TFRC – Transferrin receptor protein 1, Canis lupus

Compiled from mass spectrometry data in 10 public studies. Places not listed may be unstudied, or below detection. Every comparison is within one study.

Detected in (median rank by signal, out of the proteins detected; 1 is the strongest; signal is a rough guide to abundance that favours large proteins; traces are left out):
- blood plasma | no. 71 of 220 (1 study)
- cerebrospinal fluid | no. 330 of 1000 (1 study)
- endothelial colony-forming cells | no. 1200 of 7200 (1 study)
- mammary tumor | no. 730 of 2000 (1 study)

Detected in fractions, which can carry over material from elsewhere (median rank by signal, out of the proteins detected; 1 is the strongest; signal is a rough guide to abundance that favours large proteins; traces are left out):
- cerebrospinal fluid, SEC fraction 5 | no. 140 of 1200 (1 study)
- dog uterine stromal cells, extracellular vesicles | no. 220 of 2200 (1 study)
- distal colon, mucus | no. 970 of 3600 (1 study)

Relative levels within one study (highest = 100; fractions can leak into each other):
- fractions of cerebrospinal fluid: SEC fraction 5 100, whole 18, depleted of abundant proteins 14, SEC fraction 4 10, down to extracellular vesicles 4

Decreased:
- serum of client-owned dogs | MMVD stage C vs healthy | 1.3x (n=12)
- serum of domestic dogs | complicated babesiosis vs healthy | 1.3x (n=14)

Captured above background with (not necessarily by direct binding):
- streptavidin pull-downs from canine MDCK cells stably expressing OSBP-TurboID-HA vs streptavidin pull-downs from wild-type canine MDCK cells without TurboID | OSBP-TurboID vs wild-type cells without TurboID | 5.6x (n=3)
- anti-GFP pull-downs from MDCK-C7 cells expressing tagged human claudins or GFP | claudin 11 pull-down vs GFP alone | 2.9x (n=4)
- anti-GFP pull-downs from MDCK-C7 cells expressing tagged human claudins or GFP | claudin 12 pull-down vs GFP alone | 4x (n=4)

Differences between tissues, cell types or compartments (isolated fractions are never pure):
- pooled cerebrospinal fluid from dogs | SEC fraction 3 (EV-enriched) vs intact CSF | 5.3x lower (n=3)
- pooled cerebrospinal fluid from dogs | SEC fraction 3 vs SEC fraction 5 | 23x lower (n=3)